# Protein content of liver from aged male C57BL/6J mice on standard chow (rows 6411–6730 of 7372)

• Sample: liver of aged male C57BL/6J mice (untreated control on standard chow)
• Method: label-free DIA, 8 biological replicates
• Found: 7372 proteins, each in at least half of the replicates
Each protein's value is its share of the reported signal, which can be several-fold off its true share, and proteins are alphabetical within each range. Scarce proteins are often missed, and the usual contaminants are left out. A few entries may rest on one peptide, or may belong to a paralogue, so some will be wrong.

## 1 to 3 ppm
Abhd17b (Alpha/beta hydrolase domain-containing protein 17B); Ablim2 (Actin-binding LIM protein 2); Abr/Bcr (Active breakpoint cluster region-related protein); Abraxas1 (BRCA1-A complex subunit Abraxas 1); Adgrf5 (Adhesion G protein-coupled receptor F5); Aff4 (AF4/FMR2 family member 4); Aida (Axin interactor, dorsalization-associated protein); Ak6 (Adenylate kinase isoenzyme 6); Akap10 (A-kinase anchor protein 10, mitochondrial); Aktip (AKT-interacting protein); Aldh3b1 (Aldehyde dehydrogenase family 3 member B1); Alg6 (Dolichyl pyrophosphate Man9GlcNAc2 alpha-1,3-glucosyltransferase); Ankh (Mineralization regulator ANKH); Ankib1 (Ankyrin repeat and IBR domain-containing protein 1); Ankrd44 (Serine/threonine-protein phosphatase 6 regulatory ankyrin repeat subunit B); Aplf (Aprataxin and PNK-like factor); Arap3 (Arf-GAP with Rho-GAP domain, ANK repeat and PH domain-containing protein 3); Arhgap23 (Rho GTPase-activating protein 23); Arid4a (AT-rich interactive domain-containing protein 4A); Art3 (Ecto-ADP-ribosyltransferase 3); Asb13 (Ankyrin repeat and SOCS box protein 13); Atg101 (Autophagy-related protein 101); B1ARW8 (Uncharacterized protein C1orf122 homolog).
Bcl10 (B-cell lymphoma/leukemia 10); Bco1 (Beta,beta-carotene 15,15'-dioxygenase); Bloc1s2 (Biogenesis of lysosome-related organelles complex 1 subunit 2); Bltp2 (Bridge-like lipid transfer protein family member 2); Brd8 (Bromodomain-containing protein 8); Cacna1s (Voltage-dependent L-type calcium channel subunit alpha-1S); Cavin3 (Caveolae-associated protein 3); Ccdc137 (Coiled-coil domain-containing protein 137); Ccdc86 (Coiled-coil domain-containing protein 86); Cd14 (Monocyte differentiation antigen CD14); Cd180 (CD180 antigen); Cd48 (CD48 antigen); Cd63 (CD63 antigen); Cd84 (SLAM family member 5); Cdk1/Cdk2 (Cyclin-dependent kinase 1); Cdk4 (Cyclin-dependent kinase 4); Cep170 (Centrosomal protein of 170 kDa); Cfap298 (Cilia- and flagella-associated protein 298); Cib1 (Calcium and integrin-binding protein 1); Cir1 (Corepressor interacting with RBPJ 1); Cnep1r1 (Nuclear envelope phosphatase-regulatory subunit 1); Cnot4 (CCR4-NOT transcription complex subunit 4); Coch (Cochlin).
Col15a1 (Collagen alpha-1(XV) chain); Cpeb3/Cpeb2 (Cytoplasmic polyadenylation element-binding protein 3); Crtc3 (CREB-regulated transcription coactivator 3); Cry1/Cry2 (Cryptochrome-1); Cwc25 (Pre-mRNA-splicing factor CWC25 homolog); Cxxc1 (CXXC-type zinc finger protein 1); Cyb561a3 (Lysosomal membrane ascorbate-dependent ferrireductase CYB561A3); Cyb561d2 (Transmembrane reductase CYB561D2); Cyhr1; Cyth4 (Cytohesin-4); Daxx (Death domain-associated protein 6); Ddx10 (Probable ATP-dependent RNA helicase DDX10); Ddx24 (ATP-dependent RNA helicase DDX24); Ddx28 (Probable ATP-dependent RNA helicase DDX28); Ddx52 (Probable ATP-dependent RNA helicase DDX52); Dennd1b (DENN domain-containing protein 1B); Dennd6a (Protein DENND6A); Desi1 (Desumoylating isopeptidase 1); Dhx57 (Putative ATP-dependent RNA helicase DHX57); Dipk1a (Divergent protein kinase domain 1A); Dnajc30 (DnaJ homolog subfamily C member 30, mitochondrial); Dnajc9 (DnaJ homolog subfamily C member 9); Dop1a (Protein DOP1A).
Dph6 (Diphthine--ammonia ligase); Dqx1 (ATP-dependent RNA helicase homolog DQX1); Dvl2 (Segment polarity protein dishevelled homolog DVL-2); Ear2 (Eosinophil cationic protein 2); Edem2 (ER degradation-enhancing alpha-mannosidase-like protein 2); Ehbp1 (EH domain-binding protein 1); Eif4e3 (Eukaryotic translation initiation factor 4E type 3); Elf1 (ETS-related transcription factor Elf-1); Elovl6 (Very long chain fatty acid elongase 6); Eogt (EGF domain-specific O-linked N-acetylglucosamine transferase); Epb41l4b (Band 4.1-like protein 4B); Epg5 (Ectopic P granules protein 5 homolog); Eps8 (Epidermal growth factor receptor kinase substrate 8); Erf (ETS domain-containing transcription factor ERF); Erg (Transcriptional regulator ERG); Ext2 (Exostosin-2); Fam135a (Protein FAM135A); Fam185a (Protein FAM185A); Fam219b (Protein FAM219B); Fam241a (Uncharacterized protein FAM241A); Fam32a (Protein FAM32A); Fam3a (Protein FAM3A); Fam76b (Protein FAM76B).
Fblim1 (Filamin-binding LIM protein 1); Fer (Tyrosine-protein kinase Fer); Fez2 (Fasciculation and elongation protein zeta-2); Fitm1 (Fat storage-inducing transmembrane protein 1); Fiz1 (Flt3-interacting zinc finger protein 1); Fkbpl (FK506-binding protein-like); Fmnl1 (Formin-like protein 1); Fnbp4 (Formin-binding protein 4); Foxo1 (Forkhead box protein O1); Foxo3 (Forkhead box protein O3); Frmd4a (FERM domain-containing protein 4A); Fsaf1 (40S small subunit processome assembly factor 1); Fundc1 (FUN14 domain-containing protein 1); Furin (Furin); Fyttd1 (UAP56-interacting factor); Garem1 (GRB2-associated and regulator of MAPK protein); Glmn (Glomulin); Gmip (GEM-interacting protein); Gpatch11 (G patch domain-containing protein 11); Gpn1 (GPN-loop GTPase 1); Gpr107 (Protein GPR107); Gtpbp10 (GTP-binding protein 10); Gtpbp3 (5-taurinomethyluridine-[tRNA] synthase subunit GTPB3, mitochondrial).
Habp2 (Factor VII-activating protease); Herc6 (E3 ISG15--protein ligase Herc6); Homer1 (Homer protein homolog 1); Homer3 (Homer protein homolog 3); Hps1 (BLOC-3 complex member HPS1); Icam2 (Intercellular adhesion molecule 2); Ids (Iduronate 2-sulfatase); Idua (Alpha-L-iduronidase); Ifit2 (Interferon-induced protein with tetratricopeptide repeats 2); Il18 (Interleukin-18); Inpp5k (Inositol polyphosphate 5-phosphatase K); Ints12 (Integrator complex subunit 12); Ipo13 (Importin-13); Irag1 (Inositol 1,4,5-triphosphate receptor associated 1); Ireb2 (Iron-responsive element-binding protein 2); Irs2 (Insulin receptor substrate 2); Itga4 (Integrin alpha-4); Itga7 (Integrin alpha-7); Kdm2a (Lysine-specific demethylase 2A); Kdm6a (Lysine-specific demethylase 6A); Khdc4 (KH homology domain-containing protein 4); Kiaa0319l (Dyslexia-associated protein KIAA0319-like protein); Kiaa0513 (Uncharacterized protein KIAA0513).
Lmod3 (Leiomodin-3); Lmtk2 (Serine/threonine-protein kinase LMTK2); Lrp1b (Low-density lipoprotein receptor-related protein 1B); Lrsam1 (E3 ubiquitin-protein ligase LRSAM1); Ltbp4 (Latent-transforming growth factor beta-binding protein 4); Mafg/Maff (Transcription factor MafG); Map4k3 (Mitogen-activated protein kinase kinase kinase kinase 3); Marco (Macrophage receptor MARCO); Mbd1 (Methyl-CpG-binding domain protein 1); Med23 (Mediator of RNA polymerase II transcription subunit 23); Mfap3l (Microfibrillar-associated protein 3-like); Mier1 (Mesoderm induction early response protein 1); Mnat1 (CDK-activating kinase assembly factor MAT1); Mospd3 (Motile sperm domain-containing protein 3); Mphosph6 (M-phase phosphoprotein 6); Mpzl2 (Myelin protein zero-like protein 2); Mtmr14 (Phosphatidylinositol-3,5-bisphosphate 3-phosphatase MTMR14); Mtrfr (Mitochondrial translation release factor in rescue); Mycbp2 (E3 ubiquitin-protein ligase MYCBP2); Myo19 (Unconventional myosin-XIX); Mzb1 (Marginal zone B- and B1-cell-specific protein); Naa80 (N-alpha-acetyltransferase 80); Ndel1 (Nuclear distribution protein nudE-like 1).
Nedd1 (Protein NEDD1); Nfatc1 (Nuclear factor of activated T-cells, cytoplasmic 1); Nfatc3 (Nuclear factor of activated T-cells, cytoplasmic 3); Nfkb2 (Nuclear factor NF-kappa-B p100 subunit); Ngdn (Neuroguidin); Nhsl1 (NHS-like protein 1); Nle1 (Notchless protein homolog 1); Nnt (NAD(P) transhydrogenase, mitochondrial); Noc4l (Nucleolar complex protein 4 homolog); Nod1 (Nucleotide-binding oligomerization domain-containing protein 1); Nol8 (Nucleolar protein 8); Nop53 (Ribosome biogenesis protein NOP53); Nr1h3 (Oxysterols receptor LXR-alpha); Nrap (Nebulin-related-anchoring protein); Nsmce1 (Non-structural maintenance of chromosomes element 1 homolog); Nsun6 (tRNA (cytosine(72)-C(5))-methyltransferase NSUN6); Nt5c3b (7-methylguanosine phosphate-specific 5'-nucleotidase); Nudt1 (Oxidized purine nucleoside triphosphate hydrolase); Ogfod2 (2-oxoglutarate and iron-dependent oxygenase domain-containing protein 2); Onecut1/Onecut2 (Hepatocyte nuclear factor 6); Osbpl10 (Oxysterol-binding protein-related protein 10); P01662 (Ig kappa chain V-III region ABPC 22/PC 9245); P01786 (Ig heavy chain V region MOPC 47A).
P03976 (Ig kappa chain V-II region 17S29.1); Pan2 (PAN2-PAN3 deadenylation complex catalytic subunit Pan2); Pard3b (Partitioning defective 3 homolog B); Pcm1 (Pericentriolar material 1 protein); Pde3a (cGMP-inhibited 3',5'-cyclic phosphodiesterase 3A); Pdpr (Pyruvate dehydrogenase phosphatase regulatory subunit, mitochondrial); Pdrg1 (p53 and DNA damage-regulated protein 1); Pdzk1ip1 (PDZK1-interacting protein 1); Phf8 (Histone lysine demethylase PHF8); Pip5k1a (Phosphatidylinositol 4-phosphate 5-kinase type-1 alpha); Pla2r1 (Secretory phospholipase A2 receptor); Plgrkt (Plasminogen receptor (KT)); Plin1 (Perilipin-1); Plxnd1 (Plexin-D1); Podxl (Podocalyxin); Pogz (Pogo transposable element with ZNF domain); Pold2 (DNA polymerase delta subunit 2); Polr2f (DNA-directed RNA polymerases I, II, and III subunit RPABC2); Polr2i (DNA-directed RNA polymerase II subunit RPB9); Polr2j (DNA-directed RNA polymerase II subunit RPB11); Polr2m (DNA-directed RNA polymerase II subunit GRINL1A); Pop7 (Ribonuclease P protein subunit p20); Pou2f1 (POU domain, class 2, transcription factor 1).
Ppef2 (Serine/threonine-protein phosphatase with EF-hands 2); Ppm1h (Protein phosphatase 1H); Ppm1l (Protein phosphatase 1L); Prnp (Major prion protein); Procr (Endothelial protein C receptor); Psenen (Gamma-secretase subunit PEN-2); Ptgfrn (Prostaglandin F2 receptor negative regulator); Ptpn21 (Tyrosine-protein phosphatase non-receptor type 21); Pus7l (Pseudouridylate synthase PUS7L); Q0VG49 (Uncharacterized protein C15orf61 homolog); Q3UE31 (Uncharacterized protein KIAA0930 homolog); Q9D7E4 (UPF0449 protein C19orf25 homolog); Rab2b (Ras-related protein Rab-2B); Rab31 (Ras-related protein Rab-31); Rasa3 (Ras GTPase-activating protein 3); Rassf7 (Ras association domain-containing protein 7); Rbm19 (Probable RNA-binding protein 19); Rbm34 (RNA-binding protein 34); Rchy1 (RING finger and CHY zinc finger domain-containing protein 1); Rgp1 (RAB6A-GEF complex partner protein 2); Riok1 (Serine/threonine-protein kinase RIO1); Rnaseh1 (Ribonuclease H1); Rnf10 (E3 ubiquitin-protein ligase RNF10).
Rnf130 (E3 ubiquitin-protein ligase RNF130); Rpap1 (RNA polymerase II-associated protein 1); Rps6kc1 (Ribosomal protein S6 kinase delta-1); Rrp8 (Ribosomal RNA-processing protein 8); Sap130 (Histone deacetylase complex subunit SAP130); Sash3 (SAM and SH3 domain-containing protein 3); Scamp5 (Secretory carrier-associated membrane protein 5); Sec61a2 (Protein transport protein Sec61 subunit alpha isoform 2); Septin5 (Septin-5); Sergef (Secretion-regulating guanine nucleotide exchange factor); Sgf29 (SAGA-associated factor 29); Sh3bp2 (SH3 domain-binding protein 2); Sh3kbp1 (SH3 domain-containing kinase-binding protein 1); Slc10a2 (Ileal sodium/bile acid cotransporter); Slc17a5 (Sialin); Slc22a4 (Solute carrier family 22 member 4); Slc25a40 (Mitochondrial glutathione transporter SLC25A40); Slc25a47 (Solute carrier family 25 member 47); Slc26a11 (Sodium-independent sulfate anion transporter); Slc30a6 (Zinc transporter 6); Slc31a2 (Protein SLC31A2); Slc35c1 (GDP-fucose transporter 1); Slc39a1 (Zinc transporter ZIP1).
Slc43a1 (Large neutral amino acids transporter small subunit 3); Slc7a8 (Large neutral amino acids transporter small subunit 2); Slc9a9 (Sodium/hydrogen exchanger 9); Smc4 (Structural maintenance of chromosomes protein 4); Smtn (Smoothelin); Snrnp27 (U4/U6.U5 small nuclear ribonucleoprotein 27 kDa protein); Snx13 (Sorting nexin-13); Soat1 (Sterol O-acyltransferase 1); Sp3 (Transcription factor Sp3); Specc1 (Cytospin-B); Spty2d1 (Protein SPT2 homolog); Srebf1 (Sterol regulatory element-binding protein 1); Stard3 (StAR-related lipid transfer protein 3); Stx2 (Syntaxin-2); Sycp1 (Synaptonemal complex protein 1); Synm (Synemin); Tab2 (TGF-beta-activated kinase 1 and MAP3K7-binding protein 2); Tacc2 (Transforming acidic coiled-coil-containing protein 2); Taf5 (Transcription initiation factor TFIID subunit 5); Taf6l (TAF6-like RNA polymerase II p300/CBP-associated factor-associated factor 65 kDa subunit 6L); Tbc1d1 (TBC1 domain family member 1); Tbc1d23 (TBC1 domain family member 23); Tbc1d7 (TBC1 domain family member 7).
Terf2ip (Telomeric repeat-binding factor 2-interacting protein 1); Tgfbrap1 (Transforming growth factor-beta receptor-associated protein 1); Thap11 (THAP domain-containing protein 11); Tifa (TRAF-interacting protein with FHA domain-containing protein A); Timp3 (Metalloproteinase inhibitor 3); Tmbim1 (Protein lifeguard 3); Tmem209 (Transmembrane protein 209); Tomm5 (Mitochondrial import receptor subunit TOM5 homolog); Tprn (Taperin); Tpst1 (Protein-tyrosine sulfotransferase 1); Trim33 (E3 ubiquitin-protein ligase TRIM33); Trpv2 (Transient receptor potential cation channel subfamily V member 2); Tspan14 (Tetraspanin-14); Ttc17 (Tetratricopeptide repeat protein 17); Ttf1 (Transcription termination factor 1); Tubb4a (Tubulin beta-4A chain); Tusc1 (Tumor suppressor candidate gene 1 protein homolog); Twsg1 (Twisted gastrulation protein homolog 1); Txnip (Thioredoxin-interacting protein); Tyms (Thymidylate synthase); Tyw5 (tRNA wybutosine-synthesizing protein 5); Ubxn8 (UBX domain-containing protein 8); Uchl1 (Ubiquitin carboxyl-terminal hydrolase isozyme L1).
Unc119 (Protein unc-119 homolog A); Urgcp (Up-regulator of cell proliferation); Usp2 (Ubiquitin carboxyl-terminal hydrolase 2); Usp48 (Ubiquitin carboxyl-terminal hydrolase 48); Utp11 (Probable U3 small nucleolar RNA-associated protein 11); Utp3 (Something about silencing protein 10); Vezt (Vezatin); Vipr1 (Vasoactive intestinal polypeptide receptor 1); Wdr41 (WD repeat-containing protein 41); Wdr70 (WD repeat-containing protein 70); Wdr89 (WD repeat-containing protein 89); Wdsub1 (WD repeat, SAM and U-box domain-containing protein 1); Wipf1 (WAS/WASL-interacting protein family member 1); Xirp1 (Xin actin-binding repeat-containing protein 1); Xrcc4 (DNA repair protein XRCC4); Zbtb7a (Zinc finger and BTB domain-containing protein 7A); Zcchc2 (Zinc finger CCHC domain-containing protein 2); Zeb2 (Zinc finger E-box-binding homeobox 2); Zer1 (Protein zer-1 homolog); Znf22 (Zinc finger protein 22); Znf532 (Zinc finger protein 532).